Proteome of akirin2-knockout human HL60 promyelocytic leukemia cells [1-357 of 1785]

HL60 is a human promyelocytic leukemia line often used as a model of neutrophil-like myeloid cells. Akirin2 is a conserved transcription cofactor that has no DNA-binding or catalytic activity of its own and is usually described as bridging transcription factors with chromatin remodelers; this study found that it also binds histone H3.1 directly. These cells were edited with CRISPR-Cas9 to disrupt akirin2 and were used as a pool without clonal expansion, so some cells still carry intact alleles. Total protein was extracted, digested with trypsin and identified by LC-MS/MS.

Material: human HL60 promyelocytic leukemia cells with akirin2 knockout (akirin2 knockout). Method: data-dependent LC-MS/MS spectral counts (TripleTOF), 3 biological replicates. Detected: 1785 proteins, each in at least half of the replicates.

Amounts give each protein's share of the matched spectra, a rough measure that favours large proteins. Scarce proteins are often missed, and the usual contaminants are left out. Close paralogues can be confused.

  MPO (Myeloperoxidase): 2.5%
  ACTB (Actin, cytoplasmic 1): 1.6%
  ENO1 (Alpha-enolase): 0.87%
  TUBB (Tubulin beta chain): 0.8%
  P4HB (Protein disulfide-isomerase): 0.79%
  GAPDH (Glyceraldehyde-3-phosphate dehydrogenase): 0.77%
  PKM (Pyruvate kinase PKM): 0.74%
  HSPA8 (Heat shock cognate 71 kDa protein): 0.73%
  EEF1A1 (Elongation factor 1-alpha 1): 0.69%
  HSP90AB1 (Heat shock protein HSP 90-beta): 0.67%
  HSPD1 (60 kDa heat shock protein, mitochondrial): 0.64%
  FLNA (Filamin-A): 0.59%
  LCP1 (Plastin-2): 0.57%
  HSPA5 (Endoplasmic reticulum chaperone BiP): 0.56%
  EEF2 (Elongation factor 2): 0.55%
  ALDOA (Fructose-bisphosphate aldolase A): 0.53%
  HSP90AA1 (Heat shock protein HSP 90-alpha): 0.53%
  MSN (Moesin): 0.5%
  H4C1 (Histone H4): 0.48%
  PGK1 (Phosphoglycerate kinase 1): 0.48%
  TUBA1B (Tubulin alpha-1B chain): 0.47%
  CALR (Calreticulin): 0.46%
  PPIA (Peptidyl-prolyl cis-trans isomerase A): 0.44%
  H2BC12/H2BC12L/H2BC5/… (Histone H2B type 1-K): 0.42%
  NCL (Nucleolin): 0.36%
  TPI1 (Triosephosphate isomerase): 0.36%
  HSP90B1 (Endoplasmin): 0.36%
  PDIA3 (Protein disulfide-isomerase A3): 0.36%
  CLTC (Clathrin heavy chain 1): 0.35%
  TLN1 (Talin-1): 0.35%
  ACTN4 (Alpha-actinin-4): 0.34%
  ATP5F1A (ATP synthase F(1) complex subunit alpha, mitochondrial): 0.34%
  LRPPRC (Leucine-rich PPR motif-containing protein, mitochondrial): 0.33%
  ATP5F1B (ATP synthase F(1) complex subunit beta, mitochondrial): 0.33%
  NPM1 (Nucleophosmin): 0.32%
  CCT8 (T-complex protein 1 subunit theta): 0.32%
  HNRNPK (Heterogeneous nuclear ribonucleoprotein K): 0.31%
  CFL1 (Cofilin, non-muscle isoform): 0.31%
  TKT (Transketolase): 0.3%
  CCT2 (T-complex protein 1 subunit beta): 0.3%
  MDH2 (Malate dehydrogenase, mitochondrial): 0.3%
  HNRNPU (Heterogeneous nuclear ribonucleoprotein U): 0.3%
  LDHB (L-lactate dehydrogenase B chain): 0.29%
  FASN (Fatty acid synthase): 0.29%
  TCP1 (T-complex protein 1 subunit alpha): 0.28%
  ANXA6 (Annexin A6): 0.28%
  SND1 (Staphylococcal nuclease domain-containing protein 1): 0.28%
  HNRNPM (Heterogeneous nuclear ribonucleoprotein M): 0.28%
  CCT3 (T-complex protein 1 subunit gamma): 0.28%
  VCP (Transitional endoplasmic reticulum ATPase): 0.28%
  CCT7 (T-complex protein 1 subunit eta): 0.27%
  MCM3 (DNA replication licensing factor MCM3): 0.27%
  DHX9 (ATP-dependent RNA helicase A): 0.26%
  RPS27A (Ubiquitin-ribosomal protein eS31 fusion protein): 0.26%
  HNRNPA2B1 (Heterogeneous nuclear ribonucleoproteins A2/B1): 0.26%
  HNRNPA1 (Heterogeneous nuclear ribonucleoprotein A1): 0.26%
  CCT4 (T-complex protein 1 subunit delta): 0.25%
  PFN1 (Profilin-1): 0.25%
  PPIB (Peptidyl-prolyl cis-trans isomerase B): 0.25%
  MCM2 (DNA replication licensing factor MCM2): 0.25%
  CTSG (Cathepsin G): 0.25%
  PA2G4 (Proliferation-associated protein 2G4): 0.24%
  XRCC6 (X-ray repair cross-complementing protein 6): 0.24%
  CCT5 (T-complex protein 1 subunit epsilon): 0.24%
  MCM7 (DNA replication licensing factor MCM7): 0.24%
  CCT6A (T-complex protein 1 subunit zeta): 0.23%
  SYNCRIP (Heterogeneous nuclear ribonucleoprotein Q): 0.23%
  RPS3 (Small ribosomal subunit protein uS3): 0.23%
  MCM4 (DNA replication licensing factor MCM4): 0.23%
  MCM5 (DNA replication licensing factor MCM5): 0.23%
  TUFM (Elongation factor Tu, mitochondrial): 0.23%
  PRG2 (Bone marrow proteoglycan): 0.23%
  LDHA (L-lactate dehydrogenase A chain): 0.23%
  EPRS1 (Bifunctional glutamate/proline--tRNA ligase): 0.23%
  ARHGDIB (Rho GDP-dissociation inhibitor 2): 0.22%
  MCM6 (DNA replication licensing factor MCM6): 0.22%
  PABPC1 (Polyadenylate-binding protein 1): 0.22%
  AHCY (Adenosylhomocysteinase): 0.22%
  YWHAE (14-3-3 protein epsilon): 0.22%
  GSTP1 (Glutathione S-transferase P): 0.22%
  HNRNPC (Heterogeneous nuclear ribonucleoproteins C1/C2): 0.22%
  PARP1 (Poly [ADP-ribose] polymerase 1): 0.21%
  HYOU1 (Hypoxia up-regulated protein 1): 0.21%
  DDX17 (Probable ATP-dependent RNA helicase DDX17): 0.21%
  DDX21 (Nucleolar RNA helicase 2): 0.21%
  PCNA (Proliferating cell nuclear antigen): 0.21%
  ATIC (Bifunctional purine biosynthesis protein ATIC): 0.21%
  RPSA (Small ribosomal subunit protein uS2): 0.2%
  PDIA4 (Protein disulfide-isomerase A4): 0.2%
  HADHA (Trifunctional enzyme subunit alpha, mitochondrial): 0.2%
  UBA1 (Ubiquitin-like modifier-activating enzyme 1): 0.2%
  FKBP4 (Peptidyl-prolyl cis-trans isomerase FKBP4): 0.2%
  TRIM28 (Transcription intermediary factor 1-beta): 0.2%
  ACTR3 (Actin-related protein 3): 0.19%
  GPI (Glucose-6-phosphate isomerase): 0.19%
  RUVBL2 (RuvB-like 2): 0.19%
  HSPA9 (Stress-70 protein, mitochondrial): 0.19%
  XRCC5 (X-ray repair cross-complementing protein 5): 0.19%
  IQGAP1 (Ras GTPase-activating-like protein IQGAP1): 0.19%
  ACLY (ATP-citrate synthase): 0.19%
  RPL4 (Large ribosomal subunit protein uL4): 0.18%
  TAGLN2 (Transgelin-2): 0.18%
  LARS1 (Leucine--tRNA ligase, cytoplasmic): 0.18%
  RUVBL1 (RuvB-like 1): 0.18%
  RPS3A (Small ribosomal subunit protein eS1): 0.18%
  CAT (Catalase): 0.18%
  LYZ (Lysozyme C): 0.18%
  CORO1A (Coronin-1A): 0.17%
  GANAB (Neutral alpha-glucosidase AB): 0.17%
  PNP (Purine nucleoside phosphorylase): 0.17%
  TALDO1 (Transaldolase): 0.17%
  DDX5 (Probable ATP-dependent RNA helicase DDX5): 0.17%
  PAICS (Bifunctional phosphoribosylaminoimidazole carboxylase/phosphoribosylaminoimidazole succinocarboxamide synthetase): 0.17%
  IMPDH2 (Inosine-5'-monophosphate dehydrogenase 2): 0.17%
  PRDX1 (Peroxiredoxin-1): 0.17%
  EPX (Eosinophil peroxidase): 0.17%
  RPL7A (Large ribosomal subunit protein eL8): 0.16%
  H2AC4/H2AC25/H2AC6 (Histone H2A type 1-B/E): 0.16%
  DUT (Deoxyuridine 5'-triphosphate nucleotidohydrolase, mitochondrial): 0.16%
  CAP1 (Adenylyl cyclase-associated protein 1): 0.16%
  TRAP1 (Heat shock protein 75 kDa, mitochondrial): 0.16%
  HMGB1 (High mobility group protein B1): 0.16%
  NONO (Non-POU domain-containing octamer-binding protein): 0.16%
  HADHB (Trifunctional enzyme subunit beta, mitochondrial): 0.16%
  H1-5 (Histone H1.5): 0.16%
  SHMT2 (Serine hydroxymethyltransferase, mitochondrial): 0.16%
  GDI2 (Rab GDP dissociation inhibitor beta): 0.16%
  ANPEP (Aminopeptidase N): 0.16%
  PHGDH (D-3-phosphoglycerate dehydrogenase): 0.15%
  CLIC1 (Chloride intracellular channel protein 1): 0.15%
  RPS8 (Small ribosomal subunit protein eS8): 0.15%
  EEF1G (Elongation factor 1-gamma): 0.15%
  TPM3 (Tropomyosin alpha-3 chain): 0.15%
  RPL7 (Large ribosomal subunit protein uL30): 0.15%
  RPL5 (Large ribosomal subunit protein uL18): 0.15%
  MTHFD1 (C-1-tetrahydrofolate synthase, cytoplasmic): 0.15%
  PTBP1 (Polypyrimidine tract-binding protein 1): 0.15%
  KPNB1 (Importin subunit beta-1): 0.15%
  RPL3 (Large ribosomal subunit protein uL3): 0.15%
  EIF4A1 (Eukaryotic initiation factor 4A-I): 0.15%
  ILF3 (Interleukin enhancer-binding factor 3): 0.15%
  HNRNPF (Heterogeneous nuclear ribonucleoprotein F): 0.15%
  HNRNPL (Heterogeneous nuclear ribonucleoprotein L): 0.15%
  DDX39B (Spliceosome RNA helicase DDX39B): 0.15%
  GART (Trifunctional purine biosynthetic protein adenosine-3): 0.15%
  YARS1 (Tyrosine--tRNA ligase, cytoplasmic): 0.15%
  CAPZA1 (F-actin-capping protein subunit alpha-1): 0.14%
  ANXA1 (Annexin A1): 0.14%
  HNRNPH1 (Heterogeneous nuclear ribonucleoprotein H): 0.14%
  KHSRP (Far upstream element-binding protein 2): 0.14%
  HSPE1 (10 kDa heat shock protein, mitochondrial): 0.14%
  DARS1 (Aspartate--tRNA ligase, cytoplasmic): 0.14%
  PDIA6 (Protein disulfide-isomerase A6): 0.14%
  RACK1 (Small ribosomal subunit protein RACK1): 0.14%
  CAD (Multifunctional protein CAD): 0.14%
  SERPINB10 (Serpin B10): 0.14%
  STMN1 (Stathmin): 0.14%
  RPLP0 (Large ribosomal subunit protein uL10): 0.14%
  AK2 (Adenylate kinase 2, mitochondrial): 0.14%
  HNRNPR (Heterogeneous nuclear ribonucleoprotein R): 0.14%
  RPS2 (Small ribosomal subunit protein uS5): 0.14%
  SERPINB1 (Leukocyte elastase inhibitor): 0.14%
  HSPH1 (Heat shock protein 105 kDa): 0.14%
  GLUD1 (Glutamate dehydrogenase 1, mitochondrial): 0.13%
  RPS16 (Small ribosomal subunit protein uS9): 0.13%
  PRDX6 (Peroxiredoxin-6): 0.13%
  RPN1 (Dolichyl-diphosphooligosaccharide--protein glycosyltransferase subunit 1): 0.13%
  H3C1 (Histone H3.1): 0.13%
  SLC25A5 (ADP/ATP translocase 2): 0.13%
  YWHAZ (14-3-3 protein zeta/delta): 0.13%
  NME1-NME2 (Nucleoside diphosphate kinase): 0.13%
  ALDH18A1 (Delta-1-pyrroline-5-carboxylate synthase): 0.13%
  RPL6 (Large ribosomal subunit protein eL6): 0.13%
  IPO5 (Importin-5): 0.13%
  PGAM1 (Phosphoglycerate mutase 1): 0.13%
  PPA1 (Inorganic pyrophosphatase): 0.13%
  ERP29 (Endoplasmic reticulum resident protein 29): 0.13%
  ME2 (NAD-dependent malic enzyme, mitochondrial): 0.13%
  RPS9 (Small ribosomal subunit protein uS4): 0.13%
  EFTUD2 (116 kDa U5 small nuclear ribonucleoprotein component): 0.12%
  APEX1 (DNA repair nuclease/redox regulator APEX1): 0.12%
  MDH1 (Malate dehydrogenase, cytoplasmic): 0.12%
  PTPN6 (Tyrosine-protein phosphatase non-receptor type 6): 0.12%
  SF3B3 (Splicing factor 3B subunit 3): 0.12%
  CALM1/CALM2/CALM3 (Calmodulin-1): 0.12%
  FABP5 (Fatty acid-binding protein 5): 0.12%
  MYH9 (Myosin-9): 0.12%
  EIF3B (Eukaryotic translation initiation factor 3 subunit B): 0.12%
  PRDX3 (Thioredoxin-dependent peroxide reductase, mitochondrial): 0.12%
  HNRNPA3 (Heterogeneous nuclear ribonucleoprotein A3): 0.12%
  LMNB1 (Lamin-B1): 0.12%
  TOP2B (DNA topoisomerase 2-beta): 0.12%
  ANXA11 (Annexin A11): 0.12%
  NARS1 (Asparagine--tRNA ligase, cytoplasmic): 0.12%
  RPS4X (Small ribosomal subunit protein eS4, X isoform): 0.12%
  PGD (6-phosphogluconate dehydrogenase, decarboxylating): 0.12%
  PDCD6IP (Programmed cell death 6-interacting protein): 0.12%
  VCL (Vinculin): 0.12%
  SFPQ (Splicing factor, proline- and glutamine-rich): 0.12%
  SNRNP200 (U5 small nuclear ribonucleoprotein 200 kDa helicase): 0.12%
  PARK7 (Parkinson disease protein 7): 0.12%
  EIF4A3 (Eukaryotic initiation factor 4A-III): 0.12%
  RCC2 (Protein RCC2): 0.12%
  STIP1 (Stress-induced-phosphoprotein 1): 0.12%
  KARS1 (Lysine--tRNA ligase): 0.11%
  CANX (Calnexin): 0.11%
  RARS1 (Arginine--tRNA ligase, cytoplasmic): 0.11%
  RPS7 (Small ribosomal subunit protein eS7): 0.11%
  UGGT1 (UDP-glucose:glycoprotein glucosyltransferase 1): 0.11%
  PSAT1 (Phosphoserine aminotransferase): 0.11%
  TFRC (Transferrin receptor protein 1): 0.11%
  VARS1 (Valine--tRNA ligase): 0.11%
  EEF1D (Elongation factor 1-delta): 0.11%
  COPA (Coatomer subunit alpha): 0.11%
  GMPS (GMP synthase [glutamine-hydrolyzing]): 0.11%
  PRDX5 (Peroxiredoxin-5, mitochondrial): 0.11%
  RAB7A (Ras-related protein Rab-7a): 0.11%
  AARS1 (Alanine--tRNA ligase, cytoplasmic): 0.11%
  HNRNPD (Heterogeneous nuclear ribonucleoprotein D0): 0.11%
  ACTR2 (Actin-related protein 2): 0.11%
  FARSB (Phenylalanine--tRNA ligase beta subunit): 0.11%
  ACTG2 (Actin, gamma-enteric smooth muscle): 0.11%, seen in 2 of 3
  RPS18 (Small ribosomal subunit protein uS13): 0.11%
  DDB1 (DNA damage-binding protein 1): 0.11%
  PYGL (Glycogen phosphorylase, liver form): 0.11%
  H1-4 (Histone H1.4): 0.11%, seen in 2 of 3
  ARPC2 (Actin-related protein 2/3 complex subunit 2): 0.11%
  RPL9 (Large ribosomal subunit protein uL6): 0.11%
  WDR1 (WD repeat-containing protein 1): 0.11%
  EIF5A (Eukaryotic translation initiation factor 5A-1): 0.11%
  RPL13A (Large ribosomal subunit protein uL13): 0.11%
  PRKCSH (Glucosidase 2 subunit beta): 0.1%
  HSPA1A/HSPA1B (Heat shock 70 kDa protein 1A): 0.1%
  RPS12 (Small ribosomal subunit protein eS12): 0.1%
  SNRPD2 (Small nuclear ribonucleoprotein Sm D2): 0.1%
  PRMT1 (Protein arginine N-methyltransferase 1): 0.1%
  CNDP2 (Cytosolic non-specific dipeptidase): 0.1%
  RNH1 (Ribonuclease inhibitor): 0.1%
  PHB1 (Prohibitin 1): 0.1%
  PCBP1 (Poly(rC)-binding protein 1): 0.1%
  IARS1 (Isoleucine--tRNA ligase, cytoplasmic): 0.1%
  PFKL (ATP-dependent 6-phosphofructokinase, liver type): 0.1%
  LAP3 (Cytosol aminopeptidase): 0.1%
  ESD (S-formylglutathione hydrolase): 0.1%
  VAT1 (Synaptic vesicle membrane protein VAT-1 homolog): 0.1%
  DDOST (Dolichyl-diphosphooligosaccharide--protein glycosyltransferase 48 kDa subunit): 0.1%
  TARS1 (Threonine--tRNA ligase 1, cytoplasmic): 0.1%
  DHX15 (ATP-dependent RNA helicase DHX15): 0.1%
  RPL30 (Large ribosomal subunit protein eL30): 0.1%
  PHB2 (Prohibitin-2): 0.1%
  RPS11 (Small ribosomal subunit protein uS17): 0.1%
  RAN (GTP-binding nuclear protein Ran): 0.099%
  VDAC1 (Non-selective voltage-gated ion channel VDAC1): 0.099%
  QARS1 (Glutamine--tRNA ligase): 0.098%
  PRKDC (DNA-dependent protein kinase catalytic subunit): 0.097%
  EEF1B2 (Elongation factor 1-beta): 0.097%
  CTSD (Cathepsin D): 0.096%
  PSMA6 (Proteasome subunit alpha type-6): 0.096%
  MNDA (Myeloid cell nuclear differentiation antigen): 0.096%
  S100A9 (Protein S100-A9): 0.096%
  PSMA7 (Proteasome subunit alpha type-7): 0.096%
  MATR3 (Matrin-3): 0.095%
  RPL10A (Large ribosomal subunit protein uL1): 0.094%
  RPL12 (Large ribosomal subunit protein uL11): 0.094%
  ANP32A (Acidic leucine-rich nuclear phosphoprotein 32 family member A): 0.093%
  RAC2 (Ras-related C3 botulinum toxin substrate 2): 0.093%
  GOT2 (Aspartate aminotransferase, mitochondrial): 0.092%
  PSMD11 (26S proteasome non-ATPase regulatory subunit 11): 0.092%
  NASP (Nuclear autoantigenic sperm protein): 0.092%
  YWHAB (14-3-3 protein beta/alpha): 0.092%
  PSME1 (Proteasome activator complex subunit 1): 0.092%
  TXN (Thioredoxin): 0.092%
  ACAT1 (Acetyl-CoA acetyltransferase, mitochondrial): 0.091%
  LONP1 (Lon protease homolog, mitochondrial): 0.091%
  RPS21 (Small ribosomal subunit protein eS21): 0.091%
  DDX3X (RNA helicase): 0.091%
  RPLP2 (Large ribosomal subunit protein P2): 0.09%
  SERBP1 (SERPINE1 mRNA-binding protein 1): 0.089%
  PPP1CA (Serine/threonine-protein phosphatase PP1-alpha catalytic subunit): 0.089%
  ETFB (Electron transfer flavoprotein subunit beta): 0.089%
  ILF2 (Interleukin enhancer-binding factor 2): 0.089%
  VDAC2 (Non-selective voltage-gated ion channel VDAC2): 0.088%
  ANXA5 (Annexin A5): 0.088%
  COPB2 (Coatomer subunit beta'): 0.087%
  SMCHD1 (Structural maintenance of chromosomes flexible hinge domain-containing protein 1): 0.087%
  ECH1 (Delta(3,5)-Delta(2,4)-dienoyl-CoA isomerase, mitochondrial): 0.087%
  RTCB (RNA-splicing ligase RtcB homolog): 0.087%
  RPS5 (Small ribosomal subunit protein uS7): 0.087%
  MACROH2A1 (Core histone macro-H2A.1): 0.086%
  MYL6 (Myosin light polypeptide 6): 0.086%
  FERMT3 (Fermitin family homolog 3): 0.086%
  RPL23A (Large ribosomal subunit protein uL23): 0.085%
  SSB (Lupus La protein): 0.085%
  YBX1 (Y-box-binding protein 1): 0.085%
  HDLBP (Vigilin): 0.084%
  RPL24 (Large ribosomal subunit protein eL24): 0.084%
  PDHA1 (Pyruvate dehydrogenase E1 component subunit alpha, somatic form, mitochondrial): 0.084%
  RPL10 (Large ribosomal subunit protein uL16): 0.084%
  CAPZB (F-actin-capping protein subunit beta): 0.084%
  IMMT (MICOS complex subunit MIC60): 0.083%
  FUBP1 (Far upstream element-binding protein 1): 0.083%
  VDAC3 (Non-selective voltage-gated ion channel VDAC3): 0.083%
  RNPEP (Aminopeptidase B): 0.083%
  RHOA (Transforming protein RhoA): 0.083%
  HNRNPDL (Heterogeneous nuclear ribonucleoprotein D-like): 0.083%
  EIF3D (Eukaryotic translation initiation factor 3 subunit D): 0.083%
  DYNC1H1 (Cytoplasmic dynein 1 heavy chain 1): 0.083%
  NAP1L1 (Nucleosome assembly protein 1-like 1): 0.082%
  TMPO (Lamina-associated polypeptide 2, isoform alpha): 0.082%
  ELAVL1 (ELAV-like protein 1): 0.082%
  CACYBP (Calcyclin-binding protein): 0.082%
  RPL23 (Large ribosomal subunit protein uL14): 0.082%
  DDX1 (ATP-dependent RNA helicase DDX1): 0.081%
  HPRT1 (Hypoxanthine-guanine phosphoribosyltransferase): 0.081%
  CAND1 (Cullin-associated NEDD8-dissociated protein 1): 0.08%
  PEBP1 (Phosphatidylethanolamine-binding protein 1): 0.079%
  UQCRC1 (Cytochrome b-c1 complex subunit 1, mitochondrial): 0.079%
  SEPTIN2 (Septin-2): 0.079%
  ACTN1 (Alpha-actinin-1): 0.079%
  HSPA4 (Heat shock 70 kDa protein 4): 0.078%
  H2BC11/H2BC17/H2BC3/… (Histone H2B type 1-J): 0.078%
  SF3B2 (Splicing factor 3B subunit 2): 0.078%
  RPL13 (Large ribosomal subunit protein eL13): 0.078%
  UPF1 (Regulator of nonsense transcripts 1): 0.077%
  USP14 (Ubiquitin carboxyl-terminal hydrolase 14): 0.077%
  SPTAN1 (Spectrin alpha chain, non-erythrocytic 1): 0.077%
  PSMA3 (Proteasome subunit alpha type-3): 0.076%
  SNRPD1 (Small nuclear ribonucleoprotein Sm D1): 0.076%
  SUPT16H (FACT complex subunit SPT16): 0.076%
  RPL27 (Large ribosomal subunit protein eL27): 0.076%
  PSMA1 (Proteasome subunit alpha type-1): 0.076%
  SOD1 (Superoxide dismutase [Cu-Zn]): 0.076%
  GARS1 (Glycine--tRNA ligase): 0.075%
  DDX18 (ATP-dependent RNA helicase DDX18): 0.075%
  HSD17B10 (3-hydroxyacyl-CoA dehydrogenase type-2): 0.075%
  PSMB3 (Proteasome subunit beta type-3): 0.075%
  ARHGDIA (Rho GDP-dissociation inhibitor 1): 0.074%
  ACADVL (Very long-chain specific acyl-CoA dehydrogenase, mitochondrial): 0.074%
  TUBB4B (Tubulin beta-4B chain): 0.074%
  PRPF19 (Pre-mRNA-processing factor 19): 0.074%
  PSMB7 (Proteasome subunit beta type-7): 0.073%
  PSMA2 (Proteasome subunit alpha type-2): 0.073%
  RANGAP1 (Ran GTPase-activating protein 1): 0.073%
  FARSA (Phenylalanine--tRNA ligase alpha subunit): 0.073%
  ABCE1 (ATP-binding cassette sub-family E member 1): 0.073%
  EIF4G1 (Eukaryotic translation initiation factor 4 gamma 1): 0.072%
  PRPF8 (Pre-mRNA-processing-splicing factor 8): 0.072%
  LMNB2 (Lamin-B2): 0.072%
  RPS13 (Small ribosomal subunit protein uS15): 0.072%
  MYL12B/MYL12A (Myosin regulatory light chain 12B): 0.071%
  SRM (Spermidine synthase): 0.071%
  PSMD3 (26S proteasome non-ATPase regulatory subunit 3): 0.071%
  EIF2S1 (Eukaryotic translation initiation factor 2 subunit 1): 0.071%
  NUDC (Nuclear migration protein nudC): 0.071%
  RPS14 (Small ribosomal subunit protein uS11): 0.071%
  RPL18 (Large ribosomal subunit protein eL18): 0.071%
  C1QBP (Complement component 1 Q subcomponent-binding protein, mitochondrial): 0.071%

Myeloperoxidase ranks above actin, as expected for promyelocytic cells rich in azurophil granules. Below it sit glycolytic enzymes (ENO1, GAPDH, PKM, ALDOA), chaperones including the CCT chaperonin subunits, and histones. Values are each protein's share of all spectra in the sample, not absolute amounts. Because the edited pool lost only part of its Akirin2 protein, this list reflects a partial knockdown rather than complete loss.